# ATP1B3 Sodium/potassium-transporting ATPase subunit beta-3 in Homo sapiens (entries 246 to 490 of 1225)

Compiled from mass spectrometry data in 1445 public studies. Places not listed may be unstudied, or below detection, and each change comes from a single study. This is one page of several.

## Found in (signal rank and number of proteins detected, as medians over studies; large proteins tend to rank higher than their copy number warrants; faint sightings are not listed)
feces | #310 of 610 (1 study)
OV81.2 cells | #1100 of 7200 (1 study)
BEAS-2B cells | #900 of 5100 (2 studies, 870 to 930)
NCI-H838 cells | #710 of 3100 (1 study)
THP-1 cells | #840 of 4400 (19 studies, middle half 530 to 1200)
UM-UC-3 cells | #810 of 4100 (2 studies, 680 to 950)
HD-MB03 cells | #830 of 4300 (2 studies, 540 to 1100)
jejunal mucosa | #1000 of 6400 (1 study)
cultured breast cell line | #1100 of 6900 (1 study)
cardiac microtissue | #730 of 3300 (1 study)
epithelial cells | #680 of 2900 (1 study)
cortical organoids | #880 of 4800 (5 studies, 520 to 1500)
blastocyst | #970 of 5800 (1 study)
OE19 cells | #720 of 3200 (1 study)
jejunal enterocytes | #1000 of 6200 (1 study)
iPSC-derived astrocytes | #1100 of 6800 (4 studies, 800 to 1100)
colorectal cancer organoids | #1000 of 6200 (3 studies, 680 to 1100)
placenta barrier model | #1100 of 7000 (1 study)
AML cells | #980 of 5800 (4 studies, 840 to 2000)
THP-1 cells (Homo sapiens with Semliki Forest virus) | #900 of 4900 (1 study)
CCRF-CEM cells | #780 of 3600 (1 study)
monocyte-derived macrophages | #800 of 3900 (10 studies, middle half 500 to 930)
monocyte-derived mature dendritic cells | #810 of 3900 (1 study)
Jurkat cells | #1000 of 6200 (17 studies, middle half 870 to 1300)
pluripotent stem cells | #980 of 5600 (1 study)
EOL-1 cells | #1000 of 5900 (1 study)
esophageal epithelium | #650 of 2500 (1 study)
OCI-AML2 cells | #950 of 5200 (2 studies, 920 to 970)
RPMI-8226 cells | #910 of 4900 (3 studies, 490 to 1300)
H460 cells | #900 of 4800 (2 studies, 730 to 1100)
NCI-H1975 cells | #970 of 5500 (2 studies, 830 to 1100)
Expi293F cells | #760 of 3400 (1 study)
HAP1 cells | #1100 of 7000 (12 studies, middle half 850 to 1500)
N/TERT keratinocytes | #900 of 4700 (1 study)
placental villi | #750 of 3200 (1 study)
THP-1 macrophages (Homo sapiens with Vaccinia virus) | #1100 of 7200 (1 study)
OVSAHO cells | #930 of 5000 (1 study)
Caco-2 cells | #890 of 4500 (7 studies, 220 to 2600)
MelJuSo cells | #940 of 5000 (2 studies, 890 to 980)
fibroblasts | #1000 of 5700 (6 studies, 300 to 1700)
EGI-1 cells | #1000 of 5800 (1 study)
QBI-293 cells | #1100 of 7000 (1 study)
mature monocyte-derived dendritic cells | #820 of 3800 (1 study)
SW620 cells | #940 of 5000 (6 studies, 510 to 1200)
neural progenitor cells | #1100 of 6500 (4 studies, 800 to 1300)
monocytes (Homo sapiens with Zika virus) | #710 of 2800 (1 study)
HaCaT cells | #640 of 2300 (10 studies, middle half 510 to 700)
kidney tubular epithelial cells | #1300 of 9200 (1 study)
SW1990 cells | #1100 of 7000 (1 study)
leukemic stem/progenitor cells | #1200 of 7800 (1 study)
ME-1 cells | #1000 of 5800 (1 study)
placental villi (Homo sapiens with Zika virus) | #760 of 3200 (1 study)
monocyte-derived mature dendritic cells (Homo sapiens with Human alphaherpesvirus 1) | #850 of 3900 (1 study)
aortic valve | #840 of 3800 (1 study)
LX-2 cells | #1200 of 7300 (2 studies, 1100 to 1200)
meningioma | #550 of 1600 (2 studies, 350 to 740)
OSU-CLL cells | #400 of 840 (1 study)
amniotic fluid cells | #710 of 2700 (1 study)
KG-1 cells | #1100 of 6000 (1 study)
SCC-25 cells | #780 of 3300 (1 study)
pancreatic cancer cell lines | #810 of 3500 (1 study)
BJ-5ta cells | #1100 of 6400 (1 study)
MKN45 cells | #680 of 2400 (1 study)
HepAD38 cells | #910 of 4400 (1 study)
iPSC-derived cardiomyocytes | #940 of 4600 (8 studies, middle half 730 to 1200)
craniopharyngioma | #830 of 3600 (1 study)
CaOV3 cells | #980 of 5000 (1 study)
bone marrow | #860 of 3800 (2 studies)
double-positive cells | #1000 of 5800 (1 study)
DLD-1 cells | #900 of 4200 (8 studies, middle half 760 to 1300)
hESC-derived organoids | #1200 of 7200 (1 study)
Hs 578T cells | #1000 of 5600 (2 studies, 650 to 1400)
induced regulatory T cells | #820 of 3500 (1 study)
iPSC-derived microglia | #1100 of 6500 (3 studies, 330 to 2200)
KMS-34 cells | #950 of 4700 (1 study)
olfactory mucosa | #810 of 3300 (1 study)
Huh7 cells (Homo sapiens with Dengue virus) | #600 of 1800 (1 study)
skin | #760 of 2900 (11 studies, middle half 610 to 900)
HK-2 cells (Homo sapiens with Severe acute respiratory syndrome coronavirus 2) | #930 of 4300 (1 study)
HCC38 cells | #440 of 960 (1 study)
fibroblasts (Homo sapiens with Human betaherpesvirus 5) | #1200 of 6900 (1 study)
internal thoracic artery endothelial cells | #780 of 3000 (1 study)
pluripotent stem cell-derived neurons | #910 of 4100 (1 study)
RKO cells | #1000 of 5200 (9 studies, middle half 940 to 1400)
A431/CCKBR cells | #850 of 3500 (1 study)
KURAMOCHI cells | #1000 of 5100 (1 study)
liver metastasis | #1200 of 7000 (1 study)
OE33 cells | #970 of 4600 (2 studies, 860 to 1100)
fibroblasts (Homo sapiens with human cytomegalovirus) | #1200 of 6600 (1 study)
SNU-387 cells | #1100 of 6300 (2 studies, 1100 to 1200)
patient-derived tumoroids | #1200 of 6600 (1 study)
MDA-MB-231 cells | #980 of 4600 (36 studies, middle half 790 to 1400)
H4 cells | #1000 of 5100 (1 study)
femoral artery | #870 of 3600 (1 study)
Calu-3 cells | #1200 of 7400 (2 studies, 900 to 1600)
SUP-T1 cells | #750 of 2700 (2 studies, 500 to 1000)
NB1 cells | #1300 of 8300 (2 studies, 860 to 1800)
endometrium | #910 of 4000 (1 study)
MCF-7 cells | #990 of 4700 (29 studies, middle half 710 to 1600)
Caco-2 cells (Homo sapiens with Severe acute respiratory syndrome coronavirus 2) | #1000 of 5100 (4 studies, 700 to 2400)
SU.86.86 cells | #1300 of 7900 (1 study)
umbilical vein endothelial cells | #930 of 4100 (6 studies, 360 to 1300)
differentiated neural progenitor cells | #1100 of 5900 (1 study)
HEK293T cells (Homo sapiens with Severe acute respiratory syndrome coronavirus 2) | #1100 of 5200 (1 study)
NT2-D1 cells | #1000 of 4800 (1 study)
MEL202 R625G-DEG cells | #1300 of 7900 (1 study)
H441 cells | #1300 of 7600 (3 studies, 990 to 1400)
HBLAK cells | #720 of 2400 (1 study)
UMRC-2 cells | #720 of 2400 (1 study)
HEL92.1.7 cells | #1100 of 5800 (1 study)
P12-ICHIKAWA cells | #850 of 3300 (1 study)
osteosarcoma cells | #1200 of 7100 (1 study)
monocyte-derived mature dendritic cells (Homo sapiens with Human alphaherpesvirus 2) | #920 of 3900 (1 study)
Ewing sarcoma xenograft tumors (Homo sapiens with Mus musculus) | #1100 of 5600 (1 study)
synovial fibroblasts | #940 of 4100 (2 studies, 690 to 1200)
K562 cells | #1100 of 5900 (24 studies, middle half 750 to 1500)
circulating osteoprogenitor cells | #790 of 2900 (1 study)
A1847 cells | #990 of 4400 (1 study)
HT-29 cells | #1300 of 7100 (6 studies, 690 to 2800)
B-ALL cells | #640 of 1800 (1 study)
BLM cells | #1300 of 7700 (1 study)
HBEC3-KT cells | #1000 of 4600 (1 study)
DKFZ-BT40 cells | #1100 of 5600 (1 study)
HSB-2 cells | #860 of 3300 (1 study)
HFFF2 cells (Homo sapiens with Human betaherpesvirus 5) | #1200 of 6800 (1 study)
meninges | #790 of 2800 (2 studies, 580 to 1000)
22Rv1 cells | #1100 of 5200 (7 studies, 590 to 2700)
U937 cells | #1100 of 5400 (6 studies, 720 to 1200)
NB4 cells | #1100 of 4900 (2 studies, 740 to 1400)
A2780 cells | #1300 of 7300 (3 studies, 590 to 2300)
UT-7 cells | #1200 of 5900 (1 study)
C1R cells | #710 of 2200 (1 study)
Huh7 cells (Homo sapiens with Poliovirus) | #640 of 1800 (1 study)
KM12SM cells | #1200 of 6700 (1 study)
peripheral blood mononuclear cells | #1200 of 5900 (5 studies, 850 to 2100)
MIA PaCa-2 cells | #1100 of 5200 (11 studies, middle half 700 to 1200)
brain microvascular endothelial cells | #1100 of 4900 (5 studies, 370 to 1500)
astrocytes | #960 of 4000 (3 studies, 630 to 1200)
THP-1 macrophages | #960 of 4000 (10 studies, middle half 800 to 1200)
melanoma | #1300 of 7300 (3 studies, 860 to 1600)
HFFF-TERT fibroblasts (Homo sapiens with Human betaherpesvirus 5) | #1300 of 7000 (2 studies, 1100 to 1500)
low-grade serous ovarian carcinoma cell lines | #1100 of 5500 (1 study)
BT12 cells | #750 of 2400 (1 study)
CD8+ CAR-T cells | #1200 of 6400 (1 study)
ECRF24 cells | #890 of 3300 (1 study)
pleura | #1200 of 5500 (1 study)
neurons | #1200 of 5800 (1 study)
induced neurons | #1200 of 5900 (5 studies, 430 to 3000)
iPSC-derived astrocytes (Homo sapiens with JC polyomavirus) | #1400 of 7600 (1 study)
sonicate fluid | #820 of 2700 (1 study)
trophectoderm stem cells | #860 of 3000 (1 study)
mitral valve | #860 of 3000 (1 study)
Merkel cell carcinoma xenograft tumor (Homo sapiens with Mus musculus) | #1600 of 11000 (1 study)
nasal epithelium ALI culture (Homo sapiens with Severe acute respiratory syndrome coronavirus 2) | #1000 of 4300 (1 study)
K029A cells | #1300 of 6600 (1 study)
MOLT-16 cells | #920 of 3400 (1 study)
nasal epithelium ALI culture | #1000 of 4300 (1 study)
HFFF2 cells | #1300 of 6700 (1 study)
glioblastoma cells | #1100 of 5000 (6 studies, 290 to 1700)
adrenal gland | #1300 of 6300 (3 studies, 910 to 1500)
U2OS cells | #1100 of 4800 (20 studies, middle half 860 to 1400)
MDA-MB-468 cells | #1200 of 5600 (5 studies, 470 to 1400)
gingival fibroblasts (Homo sapiens with Human alphaherpesvirus 1) | #1200 of 5200 (1 study)
BJ fibroblasts | #800 of 2500 (1 study)
LNCaP-abl cells | #700 of 1900 (1 study)
cardiac organoids | #1200 of 5200 (2 studies, 1000 to 1300)
MRC-5 cells | #1100 of 4700 (2 studies, 850 to 1400)
bone marrow mesenchymal stem cells | #1000 of 4000 (3 studies, 790 to 1600)
iris | #850 of 2800 (1 study)
mature monocyte-derived dendritic cells (Homo sapiens with human herpesvirus 1) | #990 of 3800 (1 study)
Caki-1 cells | #850 of 2800 (2 studies, 650 to 1100)
H1299 cells | #1400 of 7300 (3 studies, 870 to 1800)
regulatory T cells | #900 of 3100 (1 study)
H1975 cells | #890 of 3000 (1 study)
RPE1 cells | #900 of 3000 (5 studies, 540 to 1400)
carotid atherosclerotic plaque | #900 of 3000 (2 studies, 690 to 1100)
cerebellum | #1000 of 3700 (5 studies, 670 to 1400)
PNT1A cells | #1200 of 5300 (1 study)
HUVEC-CS cells | #1300 of 5900 (1 study)
interventricular septum | #1200 of 5400 (1 study)
SK-N-BE(2) cells | #1300 of 6600 (2 studies, 720 to 1900)
OCI-AML3 cells | #1100 of 4300 (3 studies, 740 to 1200)
CD8+ T cell clones | #880 of 2800 (1 study)
iPSC-derived cardioids | #1100 of 4600 (1 study)
ileum | #980 of 3500 (1 study)
limbal epithelial stem cells | #1100 of 4100 (1 study)
HPDE cells | #830 of 2500 (1 study)
mature monocyte-derived dendritic cells (Homo sapiens with human herpesvirus 2) | #1000 of 3800 (1 study)
RH36 cells | #1100 of 4300 (1 study)
colon mucosa | #1000 of 3700 (4 studies, 940 to 1300)
SK-BR-3 cells | #1200 of 5600 (3 studies, 620 to 1500)
foreskin fibroblasts | #910 of 3000 (3 studies, 770 to 3400)
HFFF-TERT fibroblasts (Homo sapiens with Vaccinia virus) | #1400 of 6900 (2 studies, 1000 to 1700)
bronchoalveolar lavage fluid | #950 of 3200 (2 studies, 720 to 1200)
NCI-H929 cells | #1600 of 8500 (1 study)
infrarenal aorta | #820 of 2300 (1 study)
coronary artery endothelial cells | #940 of 3100 (3 studies, 730 to 1000)
LP-1 cells | #1500 of 8100 (1 study)
tumor-associated macrophages | #1200 of 4700 (2 studies)
NCI-H1568 cells | #1400 of 7200 (1 study)
BxPC-3 cells | #990 of 3300 (3 studies, 580 to 990)
temporal cortex | #1200 of 4800 (2 studies, 1100 to 1300)
medulloblastoma | #1500 of 7700 (2 studies, 1300 to 1700)
teratoma | #1000 of 3400 (1 study)
ALL-SIL cells | #990 of 3300 (1 study)
MUTZ-3 cells | #1100 of 4200 (1 study)
SGBS preadipocytes | #880 of 2600 (1 study)
cancer-associated fibroblasts | #1400 of 6700 (2 studies, 1000 to 1800)
SUIT-2.028 cells | #720 of 1700 (1 study)
Hs 766T cells | #850 of 2400 (2 studies, 780 to 920)
LOUCY cells | #1100 of 3600 (1 study)
bone marrow mesenchymal progenitor cells | #1000 of 3500 (1 study)
giant cell tumor of bone cells | #1500 of 7000 (1 study)
brainstem organoids | #960 of 3000 (1 study)
peripheral blood AML blasts | #1300 of 5500 (1 study)
NCI-H2030 cells | #1300 of 5600 (2 studies, 1000 to 1600)
PC-3 cells | #1300 of 5800 (10 studies, middle half 870 to 1400)
cervical squamous cell carcinoma cells | #1400 of 6300 (1 study)
MAST109 cells | #1600 of 8700 (1 study)
transplanted colon organoids | #1200 of 4700 (1 study)
trophoblast stem cells | #1300 of 5200 (2 studies)
HPNE cells | #1200 of 4900 (1 study)
MDA-MB-435 cells | #800 of 2000 (1 study)
skeletal muscle myotubes | #1000 of 3400 (2 studies, 640 to 1400)
T-ALL cells | #1500 of 7500 (1 study)
SCaBER cells | #1300 of 5400 (1 study)
breast cell lines | #860 of 2300 (1 study)
memory T cells | #1300 of 5500 (1 study)
colon | #1200 of 4300 (8 studies, middle half 930 to 2000)
ES-2 cells | #1300 of 4800 (1 study)
cerebral cortex | #1400 of 5500 (4 studies, 700 to 1600)
CD4+ CAR-T cells | #1300 of 5100 (1 study)
iPSC-derived myoblasts | #1400 of 5700 (1 study)
nasal mucosa | #1200 of 4000 (1 study)
hepatic progenitor cells | #1100 of 3400 (1 study)
SUIT-2 cells | #880 of 2300 (2 studies, 830 to 920)
urinary bladder | #1200 of 4600 (1 study)
air-liquid interface bronchial epithelial cultures (Homo sapiens with Rhinovirus C) | #800 of 1900 (1 study)
HPB-ALL cells | #1000 of 3200 (1 study)
MKL-1 cells (Homo sapiens with Merkel cell polyomavirus) | #1200 of 3900 (1 study)
MCF7 and T47D cells | #1600 of 7400 (1 study)
adrenal medulla | #910 of 2400 (1 study)
adipose tissue mast cells | #1000 of 3000 (1 study)
MRC-5 cells (Homo sapiens with Simian adenovirus Y25 with Severe acute respiratory syndrome coronavirus 2) | #1400 of 5900 (1 study)
CD8+ T cells | #900 of 2400 (4 studies, 420 to 1500)